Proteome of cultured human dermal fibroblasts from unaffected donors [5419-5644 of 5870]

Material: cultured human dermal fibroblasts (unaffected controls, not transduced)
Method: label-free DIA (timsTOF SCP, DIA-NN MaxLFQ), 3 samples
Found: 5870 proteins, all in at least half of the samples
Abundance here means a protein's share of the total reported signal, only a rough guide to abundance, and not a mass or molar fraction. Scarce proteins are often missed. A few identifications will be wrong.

{"rank": 5419, "gene": "MIER1", "accession": "Q8N108", "amount (ppm)": 7.7}
{"rank": 5420, "gene": "ZDHHC13", "accession": "Q8IUH4", "amount (ppm)": 7.7}
{"rank": 5421, "gene": "UBR2", "accession": "Q8IWV8", "amount (ppm)": 7.7}
{"rank": 5422, "gene": "SRA1", "accession": "Q9HD15", "amount (ppm)": 7.7}
{"rank": 5423, "gene": "DSN1", "accession": "Q9H410", "amount (ppm)": 7.7}
{"rank": 5424, "gene": "AFG2B", "accession": "Q9BVQ7", "amount (ppm)": 7.7}
{"rank": 5425, "gene": "ACVR2A", "accession": "P27037", "amount (ppm)": 7.7}
{"rank": 5426, "gene": "CLDN11", "accession": "O75508", "amount (ppm)": 7.7}
{"rank": 5427, "gene": "AZI2", "accession": "Q9H6S1", "amount (ppm)": 7.7}
{"rank": 5428, "gene": "TNFAIP3", "accession": "P21580", "amount (ppm)": 7.7}
{"rank": 5429, "gene": "ATP6V0A2", "accession": "Q9Y487", "amount (ppm)": 7.7}
{"rank": 5430, "gene": "ELF2", "accession": "Q15723", "amount (ppm)": 7.7}
{"rank": 5431, "gene": "HRNR", "accession": "Q86YZ3", "amount (ppm)": 7.7}
{"rank": 5432, "gene": "SOD3", "accession": "P08294", "amount (ppm)": 7.7}
{"rank": 5433, "gene": "MEGF9", "accession": "Q9H1U4", "amount (ppm)": 7.7}
{"rank": 5434, "gene": "ARL14EP", "accession": "Q8N8R7", "amount (ppm)": 7.6}
{"rank": 5435, "gene": "OGFOD1", "accession": "Q8N543", "amount (ppm)": 7.6}
{"rank": 5436, "gene": "NEFM", "accession": "P07197", "amount (ppm)": 7.6}
{"rank": 5437, "gene": "GARRE1", "accession": "O15063", "amount (ppm)": 7.6}
{"rank": 5438, "gene": "GDAP1", "accession": "Q8TB36", "amount (ppm)": 7.6}
{"rank": 5439, "gene": "NVL", "accession": "O15381", "amount (ppm)": 7.6}
{"rank": 5440, "gene": "HLTF", "accession": "Q14527", "amount (ppm)": 7.6}
{"rank": 5441, "gene": "SUGCT", "accession": "Q9HAC7", "amount (ppm)": 7.5}
{"rank": 5442, "gene": "SPOCK1", "accession": "Q08629", "amount (ppm)": 7.5}
{"rank": 5443, "gene": "BRPF1", "accession": "P55201", "amount (ppm)": 7.5}
{"rank": 5444, "gene": "MCAT", "accession": "Q8IVS2", "amount (ppm)": 7.5}
{"rank": 5445, "gene": "RIT1", "accession": "Q92963", "amount (ppm)": 7.5}
{"rank": 5446, "gene": "ACP6", "accession": "Q9NPH0", "amount (ppm)": 7.5}
{"rank": 5447, "gene": "SYNJ1", "accession": "O43426", "amount (ppm)": 7.5}
{"rank": 5448, "gene": "AHR", "accession": "P35869", "amount (ppm)": 7.5}
{"rank": 5449, "gene": "TBC1D4", "accession": "O60343", "amount (ppm)": 7.5}
{"rank": 5450, "gene": "KATNAL1", "accession": "Q9BW62", "amount (ppm)": 7.5}
{"rank": 5451, "gene": "DSTYK", "accession": "Q6XUX3", "amount (ppm)": 7.4}
{"rank": 5452, "gene": "ANKS1A", "accession": "Q92625", "amount (ppm)": 7.4}
{"rank": 5453, "gene": "GET4", "accession": "Q7L5D6", "amount (ppm)": 7.4}
{"rank": 5454, "gene": "AHCYL2", "accession": "Q96HN2", "amount (ppm)": 7.4}
{"rank": 5455, "gene": "HEATR6", "accession": "Q6AI08", "amount (ppm)": 7.4}
{"rank": 5456, "gene": "UIMC1", "accession": "Q96RL1", "amount (ppm)": 7.4}
{"rank": 5457, "gene": "HSD11B1", "accession": "P28845", "amount (ppm)": 7.4}
{"rank": 5458, "gene": "EPHA4", "accession": "P54764", "amount (ppm)": 7.4}
{"rank": 5459, "gene": "FCHSD1", "accession": "Q86WN1", "amount (ppm)": 7.4}
{"rank": 5460, "gene": "NSMAF", "accession": "Q92636", "amount (ppm)": 7.3}
{"rank": 5461, "gene": "DNAAF5", "accession": "Q86Y56", "amount (ppm)": 7.3}
{"rank": 5462, "gene": "VEGFC", "accession": "P49767", "amount (ppm)": 7.3}
{"rank": 5463, "gene": "CHD1", "accession": "O14646", "amount (ppm)": 7.3}
{"rank": 5464, "gene": "ETS1", "accession": "P14921", "amount (ppm)": 7.3}
{"rank": 5465, "gene": "TIMM22", "accession": "Q9Y584", "amount (ppm)": 7.3}
{"rank": 5466, "gene": "ZMAT2", "accession": "Q96NC0", "amount (ppm)": 7.3}
{"rank": 5467, "gene": "HSP90AB4P", "accession": "Q58FF6", "amount (ppm)": 7.3}
{"rank": 5468, "gene": "CEP41", "accession": "Q9BYV8", "amount (ppm)": 7.3}
{"rank": 5469, "gene": "HTT", "accession": "P42858", "amount (ppm)": 7.3}
{"rank": 5470, "gene": "DIS3L2", "accession": "Q8IYB7", "amount (ppm)": 7.3}
{"rank": 5471, "gene": "VPS8", "accession": "Q8N3P4", "amount (ppm)": 7.3}
{"rank": 5472, "gene": "STXBP4", "accession": "Q6ZWJ1", "amount (ppm)": 7.3}
{"rank": 5473, "gene": "GTF3C2", "accession": "Q8WUA4", "amount (ppm)": 7.3}
{"rank": 5474, "gene": "CINP", "accession": "Q9BW66", "amount (ppm)": 7.3}
{"rank": 5475, "gene": "CNNM4", "accession": "Q6P4Q7", "amount (ppm)": 7.2}
{"rank": 5476, "gene": "ZFAND1", "accession": "Q8TCF1", "amount (ppm)": 7.2}
{"rank": 5477, "gene": "TUBGCP5", "accession": "Q96RT8", "amount (ppm)": 7.2}
{"rank": 5478, "gene": "NUDT15", "accession": "Q9NV35", "amount (ppm)": 7.2}
{"rank": 5479, "gene": "PHAF1", "accession": "Q9BSU1", "amount (ppm)": 7.2}
{"rank": 5480, "gene": "CCDC186", "accession": "Q7Z3E2", "amount (ppm)": 7.2}
{"rank": 5481, "gene": "CA5B", "accession": "Q9Y2D0", "amount (ppm)": 7.2}
{"rank": 5482, "gene": "ALG13", "accession": "Q9NP73", "amount (ppm)": 7.2}
{"rank": 5483, "gene": "KMT2D", "accession": "O14686", "amount (ppm)": 7.2}
{"rank": 5484, "gene": "RNF31", "accession": "Q96EP0", "amount (ppm)": 7.2}
{"rank": 5485, "gene": "LPCAT4", "accession": "Q643R3", "amount (ppm)": 7.2}
{"rank": 5486, "gene": "EP300", "accession": "Q09472", "amount (ppm)": 7.1}
{"rank": 5487, "gene": "FBLN5", "accession": "Q9UBX5", "amount (ppm)": 7.1}
{"rank": 5488, "gene": "SFSWAP", "accession": "Q12872", "amount (ppm)": 7.1}
{"rank": 5489, "gene": "CYP27A1", "accession": "Q02318", "amount (ppm)": 7.1}
{"rank": 5490, "gene": "GANC", "accession": "Q8TET4", "amount (ppm)": 7.1}
{"rank": 5491, "gene": "NEK4", "accession": "P51957", "amount (ppm)": 7.1}
{"rank": 5492, "gene": "WDR47", "accession": "O94967", "amount (ppm)": 7.1}
{"rank": 5493, "gene": "HERC1", "accession": "Q15751", "amount (ppm)": 7.1}
{"rank": 5494, "gene": "TLK1", "accession": "Q9UKI8", "amount (ppm)": 7.1}
{"rank": 5495, "gene": "AMPH", "accession": "P49418", "amount (ppm)": 7.1}
{"rank": 5496, "gene": "PLAU", "accession": "P00749", "amount (ppm)": 7.1}
{"rank": 5497, "gene": "B9D1", "accession": "Q9UPM9", "amount (ppm)": 7}
{"rank": 5498, "gene": "PPP2R5B", "accession": "Q15173", "amount (ppm)": 7}
{"rank": 5499, "gene": "SMC6", "accession": "Q96SB8", "amount (ppm)": 7}
{"rank": 5500, "gene": "PTPRB", "accession": "P23467", "amount (ppm)": 7}
{"rank": 5501, "gene": "ADAMTS4", "accession": "O75173", "amount (ppm)": 7}
{"rank": 5502, "gene": "ACE", "accession": "P12821", "amount (ppm)": 7}
{"rank": 5503, "gene": "PBLD", "accession": "P30039", "amount (ppm)": 7}
{"rank": 5504, "gene": "CBS", "accession": "P35520", "amount (ppm)": 7}
{"rank": 5505, "gene": "IRS1", "accession": "P35568", "amount (ppm)": 7}
{"rank": 5506, "gene": "TAF8", "accession": "Q7Z7C8", "amount (ppm)": 7}
{"rank": 5507, "gene": "CGRRF1", "accession": "Q99675", "amount (ppm)": 7}
{"rank": 5508, "gene": "GSDMA", "accession": "Q96QA5", "amount (ppm)": 7}
{"rank": 5509, "gene": "HCFC2", "accession": "Q9Y5Z7", "amount (ppm)": 7}
{"rank": 5510, "gene": "POLR2M", "accession": "P0CAP2", "amount (ppm)": 7}
{"rank": 5511, "gene": "BCS1L", "accession": "Q9Y276", "amount (ppm)": 6.9}
{"rank": 5512, "gene": "CUTC", "accession": "Q9NTM9", "amount (ppm)": 6.9}
{"rank": 5513, "gene": "MSL1", "accession": "Q68DK7", "amount (ppm)": 6.9}
{"rank": 5514, "gene": "ELL2", "accession": "O00472", "amount (ppm)": 6.9}
{"rank": 5515, "gene": "AS3MT", "accession": "Q9HBK9", "amount (ppm)": 6.9}
{"rank": 5516, "gene": "TRO", "accession": "Q12816", "amount (ppm)": 6.9}
{"rank": 5517, "gene": "RAPGEF6", "accession": "Q8TEU7", "amount (ppm)": 6.8}
{"rank": 5518, "gene": "PHACTR2", "accession": "O75167", "amount (ppm)": 6.8}
{"rank": 5519, "gene": "PREPL", "accession": "Q4J6C6", "amount (ppm)": 6.8}
{"rank": 5520, "gene": "ZFYVE26", "accession": "Q68DK2", "amount (ppm)": 6.8}
{"rank": 5521, "gene": "TOMM5", "accession": "Q8N4H5", "amount (ppm)": 6.8}
{"rank": 5522, "gene": "ATG4B", "accession": "Q9Y4P1", "amount (ppm)": 6.8}
{"rank": 5523, "gene": "GCAT", "accession": "O75600", "amount (ppm)": 6.8}
{"rank": 5524, "gene": "ELP2", "accession": "Q6IA86", "amount (ppm)": 6.8}
{"rank": 5525, "gene": "CASP8", "accession": "Q14790", "amount (ppm)": 6.8}
{"rank": 5526, "gene": "ACTR5", "accession": "Q9H9F9", "amount (ppm)": 6.8}
{"rank": 5527, "gene": "THSD4", "accession": "Q6ZMP0", "amount (ppm)": 6.7}
{"rank": 5528, "gene": "C6orf89", "accession": "Q6UWU4", "amount (ppm)": 6.7}
{"rank": 5529, "gene": "SIPA1L3", "accession": "O60292", "amount (ppm)": 6.7}
{"rank": 5530, "gene": "SP1", "accession": "P08047", "amount (ppm)": 6.7}
{"rank": 5531, "gene": "TRMT61A", "accession": "Q96FX7", "amount (ppm)": 6.7}
{"rank": 5532, "gene": "GNPTAB", "accession": "Q3T906", "amount (ppm)": 6.7}
{"rank": 5533, "gene": "NHSL3", "accession": "Q9P206", "amount (ppm)": 6.7}
{"rank": 5534, "gene": "LRWD1", "accession": "Q9UFC0", "amount (ppm)": 6.7}
{"rank": 5535, "gene": "CDK19", "accession": "Q9BWU1", "amount (ppm)": 6.7}
{"rank": 5536, "gene": "WDR91", "accession": "A4D1P6", "amount (ppm)": 6.7}
{"rank": 5537, "gene": "NCOA7", "accession": "Q8NI08", "amount (ppm)": 6.6}
{"rank": 5538, "gene": "TAMM41", "accession": "Q96BW9", "amount (ppm)": 6.6}
{"rank": 5539, "gene": "OTULIN", "accession": "Q96BN8", "amount (ppm)": 6.6}
{"rank": 5540, "gene": "STARD13", "accession": "Q9Y3M8", "amount (ppm)": 6.6}
{"rank": 5541, "gene": "SLC25A15", "accession": "Q9Y619", "amount (ppm)": 6.6}
{"rank": 5542, "gene": "SP2", "accession": "Q02086", "amount (ppm)": 6.6}
{"rank": 5543, "gene": "TRIM65", "accession": "Q6PJ69", "amount (ppm)": 6.6}
{"rank": 5544, "gene": "COMMD7", "accession": "Q86VX2", "amount (ppm)": 6.6}
{"rank": 5545, "gene": "GSTZ1", "accession": "O43708", "amount (ppm)": 6.6}
{"rank": 5546, "gene": "PHETA2", "accession": "Q6ICB4", "amount (ppm)": 6.6}
{"rank": 5547, "gene": "PPP1R37", "accession": "O75864", "amount (ppm)": 6.6}
{"rank": 5548, "gene": "SMC5", "accession": "Q8IY18", "amount (ppm)": 6.6}
{"rank": 5549, "gene": "PDSS2", "accession": "Q86YH6", "amount (ppm)": 6.6}
{"rank": 5550, "gene": "FBXO30", "accession": "Q8TB52", "amount (ppm)": 6.6}
{"rank": 5551, "gene": "MRGPRF", "accession": "Q96AM1", "amount (ppm)": 6.5}
{"rank": 5552, "gene": "USP30", "accession": "Q70CQ3", "amount (ppm)": 6.5}
{"rank": 5553, "gene": "GRK2", "accession": "P25098", "amount (ppm)": 6.5}
{"rank": 5554, "gene": "CTPS2", "accession": "Q9NRF8", "amount (ppm)": 6.5}
{"rank": 5555, "gene": "DTWD1", "accession": "Q8N5C7", "amount (ppm)": 6.5}
{"rank": 5556, "gene": "FNTB", "accession": "P49356", "amount (ppm)": 6.5}
{"rank": 5557, "gene": "USP40", "accession": "Q9NVE5", "amount (ppm)": 6.5}
{"rank": 5558, "gene": "FGD4", "accession": "Q96M96", "amount (ppm)": 6.5}
{"rank": 5559, "gene": "ZNF24", "accession": "P17028", "amount (ppm)": 6.5}
{"rank": 5560, "gene": "USP28", "accession": "Q96RU2", "amount (ppm)": 6.5}
{"rank": 5561, "gene": "MATN2", "accession": "O00339", "amount (ppm)": 6.5}
{"rank": 5562, "gene": "LAMA2", "accession": "P24043", "amount (ppm)": 6.5}
{"rank": 5563, "gene": "ELP4", "accession": "Q96EB1", "amount (ppm)": 6.5}
{"rank": 5564, "gene": "KIN", "accession": "O60870", "amount (ppm)": 6.5}
{"rank": 5565, "gene": "MTLN", "accession": "Q8NCU8", "amount (ppm)": 6.5}
{"rank": 5566, "gene": "CDH6", "accession": "P55285", "amount (ppm)": 6.5}
{"rank": 5567, "gene": "CCNH", "accession": "P51946", "amount (ppm)": 6.5}
{"rank": 5568, "gene": "MTNAP1", "accession": "Q9BSJ5", "amount (ppm)": 6.5}
{"rank": 5569, "gene": "INPP4A", "accession": "Q96PE3", "amount (ppm)": 6.5}
{"rank": 5570, "gene": "PPP2R2D", "accession": "Q66LE6", "amount (ppm)": 6.5}
{"rank": 5571, "gene": "USP6NL", "accession": "Q92738", "amount (ppm)": 6.4}
{"rank": 5572, "gene": "RPS6KC1", "accession": "Q96S38", "amount (ppm)": 6.4}
{"rank": 5573, "gene": "TRAF7", "accession": "Q6Q0C0", "amount (ppm)": 6.4}
{"rank": 5574, "gene": "CDA", "accession": "P32320", "amount (ppm)": 6.4}
{"rank": 5575, "gene": "ZFC3H1", "accession": "O60293", "amount (ppm)": 6.4}
{"rank": 5576, "gene": "PLXNC1", "accession": "O60486", "amount (ppm)": 6.4}
{"rank": 5577, "gene": "TTPAL", "accession": "Q9BTX7", "amount (ppm)": 6.4}
{"rank": 5578, "gene": "MED14", "accession": "O60244", "amount (ppm)": 6.4}
{"rank": 5579, "gene": "OAS3", "accession": "Q9Y6K5", "amount (ppm)": 6.4}
{"rank": 5580, "gene": "SPIRE1", "accession": "Q08AE8", "amount (ppm)": 6.4}
{"rank": 5581, "gene": "MRPL42", "accession": "Q9Y6G3", "amount (ppm)": 6.3}
{"rank": 5582, "gene": "MKI67", "accession": "P46013", "amount (ppm)": 6.3}
{"rank": 5583, "gene": "DTD2", "accession": "Q96FN9", "amount (ppm)": 6.3}
{"rank": 5584, "gene": "INTS2", "accession": "Q9H0H0", "amount (ppm)": 6.3}
{"rank": 5585, "gene": "RAI1", "accession": "Q7Z5J4", "amount (ppm)": 6.3}
{"rank": 5586, "gene": "GTF2H4", "accession": "Q92759", "amount (ppm)": 6.3}
{"rank": 5587, "gene": "ZCCHC24", "accession": "Q8N2G6", "amount (ppm)": 6.3}
{"rank": 5588, "gene": "NCKIPSD", "accession": "Q9NZQ3", "amount (ppm)": 6.3}
{"rank": 5589, "gene": "BBS2", "accession": "Q9BXC9", "amount (ppm)": 6.3}
{"rank": 5590, "gene": "DGKE", "accession": "P52429", "amount (ppm)": 6.3}
{"rank": 5591, "gene": "GNE", "accession": "Q9Y223", "amount (ppm)": 6.2}
{"rank": 5592, "gene": "PIGO", "accession": "Q8TEQ8", "amount (ppm)": 6.2}
{"rank": 5593, "gene": "EVI2B", "accession": "P34910", "amount (ppm)": 6.2}
{"rank": 5594, "gene": "BRD7", "accession": "Q9NPI1", "amount (ppm)": 6.2}
{"rank": 5595, "gene": "ANGPT1", "accession": "Q15389", "amount (ppm)": 6.2}
{"rank": 5596, "gene": "FBXO4", "accession": "Q9UKT5", "amount (ppm)": 6.2}
{"rank": 5597, "gene": "DDX60L", "accession": "Q5H9U9", "amount (ppm)": 6.2}
{"rank": 5598, "gene": "JMJD1C", "accession": "Q15652", "amount (ppm)": 6.2}
{"rank": 5599, "gene": "USP13", "accession": "Q92995", "amount (ppm)": 6.2}
{"rank": 5600, "gene": "THAP12", "accession": "O43422", "amount (ppm)": 6.2}
{"rank": 5601, "gene": "PDE8A", "accession": "O60658", "amount (ppm)": 6.2}
{"rank": 5602, "gene": "CHMP7", "accession": "Q8WUX9", "amount (ppm)": 6.2}
{"rank": 5603, "gene": "MGA", "accession": "Q8IWI9", "amount (ppm)": 6.2}
{"rank": 5604, "gene": "FBH1", "accession": "Q8NFZ0", "amount (ppm)": 6.2}
{"rank": 5605, "gene": "PPCS", "accession": "Q9HAB8", "amount (ppm)": 6.2}
{"rank": 5606, "gene": "LPIN3", "accession": "Q9BQK8", "amount (ppm)": 6.2}
{"rank": 5607, "gene": "TTC27", "accession": "Q6P3X3", "amount (ppm)": 6.1}
{"rank": 5608, "gene": "PHKG2", "accession": "P15735", "amount (ppm)": 6.1}
{"rank": 5609, "gene": "RBX1", "accession": "P62877", "amount (ppm)": 6.1}
{"rank": 5610, "gene": "FCHSD2", "accession": "O94868", "amount (ppm)": 6.1}
{"rank": 5611, "gene": "PI4KB", "accession": "Q9UBF8", "amount (ppm)": 6.1}
{"rank": 5612, "gene": "SPPL2B", "accession": "Q8TCT7", "amount (ppm)": 6.1}
{"rank": 5613, "gene": "METTL14", "accession": "Q9HCE5", "amount (ppm)": 6.1}
{"rank": 5614, "gene": "ATAD3B", "accession": "Q5T9A4", "amount (ppm)": 6}
{"rank": 5615, "gene": "TTC8", "accession": "Q8TAM2", "amount (ppm)": 6}
{"rank": 5616, "gene": "NDUFAF1", "accession": "Q9Y375", "amount (ppm)": 6}
{"rank": 5617, "gene": "USP32", "accession": "Q8NFA0", "amount (ppm)": 6}
{"rank": 5618, "gene": "IPO13", "accession": "O94829", "amount (ppm)": 6}
{"rank": 5619, "gene": "ADD2", "accession": "P35612", "amount (ppm)": 6}
{"rank": 5620, "gene": "SPTY2D1", "accession": "Q68D10", "amount (ppm)": 6}
{"rank": 5621, "gene": "WARS2", "accession": "Q9UGM6", "amount (ppm)": 6}
{"rank": 5622, "gene": "CEP170B", "accession": "Q9Y4F5", "amount (ppm)": 6}
{"rank": 5623, "gene": "VPS54", "accession": "Q9P1Q0", "amount (ppm)": 6}
{"rank": 5624, "gene": "CRIPT", "accession": "Q9P021", "amount (ppm)": 6}
{"rank": 5625, "gene": "CREB3L1", "accession": "Q96BA8", "amount (ppm)": 6}
{"rank": 5626, "gene": "CXCL6", "accession": "P80162", "amount (ppm)": 5.9}
{"rank": 5627, "gene": "ZBTB4", "accession": "Q9P1Z0", "amount (ppm)": 5.9}
{"rank": 5628, "gene": "PBK", "accession": "Q96KB5", "amount (ppm)": 5.9}
{"rank": 5629, "gene": "TEP1", "accession": "Q99973", "amount (ppm)": 5.9}
{"rank": 5630, "gene": "RSBN1L", "accession": "Q6PCB5", "amount (ppm)": 5.9}
{"rank": 5631, "gene": "UEVLD", "accession": "Q8IX04", "amount (ppm)": 5.9}
{"rank": 5632, "gene": "LYST", "accession": "Q99698", "amount (ppm)": 5.9}
{"rank": 5633, "gene": "TASP1", "accession": "Q9H6P5", "amount (ppm)": 5.9}
{"rank": 5634, "gene": "SLC27A4", "accession": "Q6P1M0", "amount (ppm)": 5.9}
{"rank": 5635, "gene": "NSUN4", "accession": "Q96CB9", "amount (ppm)": 5.8}
{"rank": 5636, "gene": "NME4", "accession": "O00746", "amount (ppm)": 5.8}
{"rank": 5637, "gene": "KCNK2", "accession": "O95069", "amount (ppm)": 5.8}
{"rank": 5638, "gene": "FGD1", "accession": "P98174", "amount (ppm)": 5.8}
{"rank": 5639, "gene": "CASTOR2", "accession": "A6NHX0", "amount (ppm)": 5.8}
{"rank": 5640, "gene": "NAA40", "accession": "Q86UY6", "amount (ppm)": 5.8}
{"rank": 5641, "gene": "PLXDC2", "accession": "Q6UX71", "amount (ppm)": 5.8}
{"rank": 5642, "gene": "EDRF1", "accession": "Q3B7T1", "amount (ppm)": 5.8}
{"rank": 5643, "gene": "AP3M2", "accession": "P53677", "amount (ppm)": 5.8}
{"rank": 5644, "gene": "MTFMT", "accession": "Q96DP5", "amount (ppm)": 5.8}